== COX17 Cytochrome c oxidase copper chaperone in Homo sapiens (entries 1 to 244 of 488) ==

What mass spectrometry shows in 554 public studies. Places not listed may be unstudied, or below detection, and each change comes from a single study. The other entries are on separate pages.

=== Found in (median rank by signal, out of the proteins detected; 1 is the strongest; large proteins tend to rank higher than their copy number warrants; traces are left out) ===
  pancreatic cancer cells — #120 of 6300 (1 study)
  glioblastoma primary cells — #150 of 3200 (1 study)
  HMy2.C1R cells — #310 of 7700 (1 study)
  H460 cells — #320 of 6500 (1 study)
  neurons — #310 of 5800 (1 study)
  QH cells — #270 of 3500 (1 study)
  intestine — #220 of 2200 (1 study)
  double-positive cells — #410 of 5800 (1 study)
  colon organoids — #500 of 6800 (1 study)
  SK-N-BE(2)-C cells — #460 of 4700 (1 study)
  PANC-1 and stellate cell co-culture — #350 of 2200 (1 study)
  colorectal cancer organoid cells — #530 of 4700 (2 studies, 310 to 750)
  HEK293 Flp-In cells — #720 of 8400 (1 study)
  low-grade serous ovarian carcinoma cell lines — #580 of 5500 (1 study)
  soleus muscle — #610 of 5800 (1 study)
  lymphoma cell lines — #880 of 9100 (1 study)
  Flp-In 293 cells — #860 of 7700 (1 study)
  MCF7-TR cells — #350 of 1300 (1 study)
  HSC-6 cells — #570 of 3200 (1 study)
  leukemic stem/progenitor cells — #890 of 7800 (1 study)
  right atrium — #740 of 5200 (2 studies, 600 to 890)
  skin-derived mast cells — #680 of 4100 (1 study)
  interventricular septum — #790 of 5400 (1 study)
  cardiac organoids — #760 of 5000 (2 studies, 440 to 1100)
  telencephalic organoids — #850 of 5900 (1 study)
  heart left ventricle — #730 of 4300 (4 studies, 250 to 1000)
  SD-1 cells — #850 of 5700 (1 study)
  NBL-S cells — #750 of 3900 (1 study)
  left atrium — #880 of 5300 (1 study)
  EBC-1 cells — #860 of 5000 (2 studies, 620 to 1100)
  amniotic fluid cells — #640 of 2700 (1 study)
  NLF cells — #780 of 3600 (1 study)
  iPSC-derived cardiomyocytes — #1100 of 6500 (3 studies, 730 to 2400)
  skeletal muscle — #730 of 3000 (7 studies, 440 to 3500)
  granulosa cells — #930 of 4600 (2 studies, 610 to 1200)
  CuFi-5 cells — #860 of 3700 (1 study)
  LP-1 cells — #1300 of 8100 (1 study)
  tumor interstitial fluid — #690 of 2200 (1 study)
  Panc-1 cells — #1100 of 5300 (7 studies, 360 to 3800)
  SK-N-BE(2) cells — #1100 of 5600 (1 study)
  MV4-11 cells — #1200 of 6000 (5 studies, 610 to 3900)
  left ventricle — #1100 of 5000 (5 studies, 470 to 1800)
  H1944 cells — #780 of 2700 (1 study)
  mobilized peripheral blood CD34+ cells — #1400 of 8300 (1 study)
  MM.1S cells — #1200 of 5900 (7 studies, 110 to 4200)
  endothelial colony forming cells — #1400 of 8300 (1 study)
  neural progenitor cells — #1300 of 7300 (3 studies, 1100 to 3300)
  blood outgrowth endothelial cells — #1400 of 8300 (1 study)
  myotubes — #780 of 2500 (1 study)
  renal proximal tubular epithelial cells — #1200 of 6400 (1 study)
  renal proximal tubular epithelial cells (Homo sapiens with BK polyomavirus) — #1300 of 6400 (1 study)
  lung — #1200 of 5800 (3 studies, 1000 to 1300)
  prostate tumor xenograft — #610 of 1500 (1 study)
  HMC3 cells — #1400 of 8100 (2 studies, 1300 to 1500)
  KMS-34 cells — #1100 of 4700 (1 study)
  OCI-AML3 cells — #1200 of 5200 (2 studies, 770 to 1500)
  HEL cells — #1200 of 5500 (1 study)
  SK-BR-3 cells — #1100 of 4500 (2 studies, 410 to 1700)
  A549-ACE2 cells (Homo sapiens with Severe acute respiratory syndrome-related coronavirus) — #1200 of 5700 (1 study)
  SKM-1 cells — #1300 of 6000 (1 study)
  cardiac microtissue — #950 of 3300 (1 study)
  bone marrow plasma cells — #1200 of 4900 (2 studies, 740 to 1600)
  SCC-25 cells — #950 of 3300 (1 study)
  HEL92.1.7 cells — #1300 of 5800 (1 study)
  SIG-M5 cells — #1300 of 5800 (1 study)
  MelJuSo cells — #1400 of 6700 (1 study)
  OVCAR-8 cells — #1300 of 6000 (1 study)
  iPSC-derived dopaminergic neurons — #1600 of 8800 (1 study)
  A549-ACE2 cells (Homo sapiens with Severe acute respiratory syndrome coronavirus 2) — #1300 of 5400 (2 studies, 1200 to 1300)
  liver endothelial cells — #1600 of 8400 (1 study)
  gastric cancer cell lines — #1500 of 7500 (1 study)
  OCI-AML2 cells — #1300 of 5200 (2 studies, 1200 to 1300)
  HSB-2 cells — #1000 of 3300 (1 study)
  P12-ICHIKAWA cells — #1000 of 3300 (1 study)
  HFF-1 cells — #1400 of 6000 (2 studies, 1200 to 1600)
  Jurkat cells — #1200 of 4400 (11 studies, middle half 890 to 1800)
  dermal fibroblasts — #1400 of 5800 (4 studies, 410 to 4300)
  A549-ACE2 cells — #1300 of 5400 (2 studies, 1300 to 1400)
  myocardium — #1400 of 6000 (1 study)
  Mono-Mac-6 cells — #1400 of 6000 (1 study)
  RS4;11 cells — #1400 of 5800 (1 study)
  SH-SY5Y cells — #1600 of 7000 (11 studies, middle half 1500 to 3700)
  PLB-985 cells — #1400 of 5900 (1 study)
  NCI-H23 cells — #1400 of 5400 (2 studies, 1100 to 1700)
  ALL-SIL cells — #1100 of 3300 (1 study)
  aortic endothelial cells — #1700 of 8600 (1 study)
  lung endothelial cells — #1700 of 8500 (1 study)
  PL-21 cells — #1400 of 5700 (1 study)
  chronic lymphocytic leukemia cells — #1200 of 4000 (2 studies, 990 to 1400)
  Hs68 cells — #640 of 1200 (1 study)
  head and neck squamous cell carcinoma tumor — #1800 of 9200 (1 study)
  451Lu cells — #1200 of 4000 (1 study)
  SW480 cells — #1800 of 8500 (3 studies, 520 to 2200)
  ME-1 cells — #1500 of 5800 (1 study)
  cardiac endothelial cells — #1800 of 8400 (1 study)
  OPM-2 cells — #1800 of 8100 (1 study)
  THP-1 cells — #1300 of 4600 (6 studies, 620 to 3900)
  HPAF-II cells — #1000 of 2700 (3 studies, 500 to 1200)
  colorectal tumor — #1700 of 7000 (2 studies, 850 to 2500)
  luminal progenitor cells — #1500 of 5800 (1 study)
  Huh7 xenograft tumor (Homo sapiens with Mus musculus) — #1400 of 4400 (1 study)
  Caki-1 cells — #1200 of 3400 (1 study)
  esophagus — #1600 of 6000 (1 study)
  BT-474 cells — #1800 of 8000 (2 studies, 1300 to 2400)
  kidney endothelial cells — #1900 of 8500 (1 study)
  143B cells — #1400 of 4500 (1 study)
  AC16 cells — #1700 of 6500 (2 studies, 1100 to 2200)
  293T cells — #1200 of 3200 (1 study)
  Kasumi-1 cells — #1400 of 4500 (3 studies, 840 to 2000)
  pancreatic stellate cells — #670 of 1000 (1 study)
  A375 cells — #1500 of 4900 (6 studies, 490 to 6200)
  NB4 cells — #1500 of 4900 (2 studies, 1300 to 1600)
  MM6 cells — #1600 of 5900 (1 study)
  HEK293T cells — #1600 of 5500 (20 studies, middle half 1200 to 2300)
  Huh7 cells — #1900 of 7800 (6 studies, 940 to 6500)
  SK-N-BE(2) cells (Homo sapiens with Human alphaherpesvirus 3) — #1600 of 5600 (1 study)
  neuroblastoma cells — #1300 of 3800 (1 study)
  brain endothelial cells — #2000 of 8500 (1 study)
  AML cells — #1600 of 5400 (2 studies, 770 to 2400)
  SK-MEL-2 cells — #1800 of 6600 (1 study)
  KG-1a cells — #1700 of 6000 (1 study)
  RPMI-8226 cells — #1700 of 6200 (2 studies, 1400 to 2000)
  HK-2 cells (Homo sapiens with Severe acute respiratory syndrome coronavirus 2) — #1400 of 4300 (1 study)
  HEK293 cells — #1700 of 6000 (30 studies, middle half 1200 to 3100)
  BE(2)-C cells — #1300 of 3500 (1 study)
  pancreatic ductal adenocarcinoma xenograft (Homo sapiens with Mus musculus) — #1200 of 2800 (1 study)
  skeletal muscle fibers — #1000 of 2200 (2 studies, 960 to 1100)
  paraganglioma — #1300 of 3500 (1 study)
  iPSC-derived midbrain dopaminergic neurons — #1800 of 6800 (2 studies, 1600 to 2100)
  induced regulatory T cells — #1300 of 3500 (1 study)
  22Rv1 cells — #1600 of 4900 (3 studies, 1400 to 2800)
  monocyte-derived macrophages — #1700 of 5700 (5 studies, 500 to 2300)
  HCT116 cells — #1700 of 5700 (18 studies, middle half 1400 to 3100)
  MCF10A cells — #1800 of 6300 (5 studies, 600 to 2800)
  U-87 MG cells — #2000 of 7900 (2 studies, 700 to 3400)
  OCI-AML5 cells — #1800 of 5900 (1 study)
  MEG-01 cells — #2000 of 7300 (2 studies, 990 to 3000)
  PC-3 cells — #2000 of 7500 (3 studies, 1600 to 2700)
  MOLT-16 cells — #1300 of 3400 (1 study)
  T24 cells — #1800 of 6100 (2 studies, 620 to 3000)
  JeKo-1 cells — #1800 of 5500 (1 study)
  EOL-1 cells — #1800 of 5900 (1 study)
  OMM2.3 cells — #1400 of 3300 (1 study)
  MD55A3 cells — #2100 of 7700 (1 study)
  MOLM-13 cells — #1900 of 5800 (3 studies, 290 to 4400)
  DLD-1 cells — #1600 of 4200 (6 studies, 880 to 3400)
  RC-K8 cells — #2100 of 7800 (1 study)
  SW620 cells — #1300 of 3000 (2 studies, 1300 to 1400)
  KARPAS-45 cells — #1400 of 3400 (1 study)
  SUIT-2 cells — #1200 of 2500 (1 study)
  THP-1 cells (Homo sapiens with Mycobacterium marinum) — #1300 of 3100 (1 study)
  Ramos cells — #1600 of 4200 (3 studies, 1300 to 2400)
  A1847 cells — #1600 of 4400 (1 study)
  CFPAC-1 cells — #1200 of 2300 (1 study)
  cerebellar cortex — #960 of 1500 (1 study)
  LPS141 cells — #2000 of 6600 (1 study)
  HL-60 cells — #1800 of 5400 (3 studies, 320 to 3000)
  hTERT RPE-1 cells — #2100 of 7100 (3 studies, 1900 to 4300)
  ML-2 cells — #1900 of 5800 (1 study)
  activated CD4+ T cells — #1500 of 3400 (1 study)
  HepaRG cells — #1200 of 2200 (2 studies, 1100 to 1200)
  N/TERT keratinocytes — #1700 of 4700 (1 study)
  SaOS-2 cells — #1900 of 5400 (2 studies, 340 to 3400)
  keratinocytes — #1600 of 4000 (3 studies, 1100 to 1600)
  THP-1 cells (Homo sapiens with Semliki Forest virus) — #1800 of 4900 (1 study)
  HFF-1 cells (Homo sapiens with Monkeypox virus) — #1400 of 3000 (1 study)
  BeWo b30 cells — #1600 of 4000 (1 study)
  colon — #1900 of 5600 (2 studies, 900 to 2900)
  RCC4 cells — #2000 of 6300 (1 study)
  HAP1 cells — #2000 of 6400 (5 studies, 660 to 4500)
  HUVEC-CS cells — #2000 of 5900 (1 study)
  MCF-7 cells — #1700 of 4200 (13 studies, middle half 1200 to 3100)
  NT2-D1 cells — #1800 of 4800 (1 study)
  muscle-tendon tissue — #1500 of 3000 (1 study)
  IMR-32 cells — #1500 of 3200 (1 study)
  iPSC-derived retinal pigment epithelium — #2300 of 7600 (1 study)
  retina — #1700 of 4100 (2 studies, 960 to 2500)
  induced hepatocytes — #2100 of 5900 (1 study)
  CCRF-CEM cells — #1600 of 3600 (1 study)
  U937 cells — #2000 of 5400 (6 studies, 970 to 4200)
  DKFZ-BT66 cells — #2100 of 5700 (1 study)
  Capan-2 cells — #1700 of 3700 (2 studies, 1300 to 2000)
  HUVEC — #2600 of 8500 (3 studies, 1800 to 3500)
  aortic valve — #1700 of 3800 (1 study)
  HT-1080 cells — #2300 of 6600 (2 studies, 1500 to 3000)
  mesenchymal stem cells — #2300 of 6900 (2 studies, 1400 to 3200)
  SeAx cells — #1700 of 3500 (1 study)
  RPTEC/TERT1 cells — #1500 of 2700 (1 study)
  jejunal enterocytes — #2200 of 6200 (1 study)
  ACHN cells — #1700 of 3400 (1 study)
  LNCaP cells — #2200 of 6000 (5 studies, 400 to 3000)
  heart — #1900 of 4300 (2 studies, 1300 to 2500)
  BxPC-3 cells — #1400 of 2400 (1 study)
  KG-1 cells — #2300 of 6000 (1 study)
  Ewing sarcoma cells — #2500 of 7300 (1 study)
  CD34+ hematopoietic stem/progenitor cells — #2500 of 7000 (1 study)
  U251 cells — #2200 of 5700 (2 studies, 2000 to 2500)
  OE33 cells — #2000 of 4600 (2 studies, 360 to 3600)
  HPAC cells — #1500 of 2400 (1 study)
  T-REx-293 cells — #2800 of 8900 (1 study)
  OVCAR-3 cells — #2600 of 7300 (3 studies, 340 to 2800)
  iPSC-derived macrophages — #2400 of 6400 (2 studies, 2300 to 2500)
  SKOV3-IP1 cells — #2400 of 6300 (1 study)
  MDA-MB-231 cells — #2200 of 5400 (10 studies, middle half 1800 to 2800)
  SW48 cells — #1800 of 3400 (1 study)
  ovarian tumor — #2800 of 8100 (2 studies, 2100 to 3400)
  DKFZ-BT40 cells — #2300 of 5600 (1 study)
  HT-29 cells — #3000 of 9100 (3 studies, 1100 to 3200)
  EA.hy926 cells — #2800 of 7900 (2 studies, 1700 to 3800)
  U2OS cells — #2500 of 6600 (7 studies, 910 to 4300)
  induced pluripotent stem cells — #2800 of 7800 (11 studies, middle half 2200 to 4000)
  acute myeloid leukemia cells — #2100 of 4300 (1 study)
  hepatocyte spheroids — #1900 of 3700 (1 study)
  NCI-H1650 cells — #1800 of 3300 (1 study)
  THP-1 macrophages — #2200 of 4900 (3 studies, 490 to 4800)
  HPNE cells — #2200 of 4900 (1 study)
  SiHa cells (Homo sapiens with Human papillomavirus type 16) — #2000 of 3900 (1 study)
  A2780 cells — #2800 of 7600 (2 studies, 2100 to 3500)
  T cells — #2000 of 3700 (1 study)
  SW1463 cells — #3000 of 8600 (1 study)
  bone marrow mesenchymal stromal cells — #2500 of 5800 (1 study)
  CD8+ CAR-T cells — #2600 of 6400 (1 study)
  endometrium — #2100 of 4000 (1 study)
  liver — #2300 of 4900 (9 studies, middle half 1600 to 2600)
  embryonic stem cells — #3000 of 8100 (4 studies, 990 to 4700)
  OCI cells — #1800 of 2900 (1 study)
  CD4+ T cells — #2900 of 7700 (2 studies, 910 to 5000)
  UT-7 cells — #2600 of 5900 (1 study)
  liver metastasis — #2800 of 7000 (1 study)
  SK-MEL-239 cells — #2300 of 4700 (1 study)
  fibroblasts — #2300 of 4700 (2 studies, 1500 to 3100)
  iPSC-derived neurons — #2900 of 7500 (4 studies, 770 to 4100)
  A431/CCKBR cells — #2000 of 3500 (1 study)
  SF188 cells — #1800 of 2800 (1 study)
  temporal lobe — #2100 of 3800 (1 study)
  PEER cells — #2000 of 3400 (1 study)
  lung tumor — #2800 of 6600 (2 studies, 2200 to 3400)
  dorsolateral prefrontal cortex — #1900 of 2800 (1 study)
  92-1 cells — #1900 of 2900 (1 study)
  SK-N-SH cells (Homo sapiens with Severe acute respiratory syndrome coronavirus 2) — #2400 of 4600 (1 study)
  NCI-H929 cells — #3300 of 8500 (1 study)
  adrenal gland — #2500 of 4900 (2 studies, 2400 to 2600)
  melanoma — #3000 of 7400 (2 studies, 1800 to 4300)
  skin organoid epidermis — #3000 of 7100 (1 study)